== SCGN (Secretagogin), Bos taurus ==

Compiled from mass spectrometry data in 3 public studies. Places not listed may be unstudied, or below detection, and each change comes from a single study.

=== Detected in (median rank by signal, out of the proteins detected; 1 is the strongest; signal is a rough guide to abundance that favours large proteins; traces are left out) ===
• arcuate nucleus  rank 380 of 4300 (1 study)
• vitreous humor  rank 740 of 1200 (1 study)
• anterior pituitary  rank 1400 of 3800 (1 study)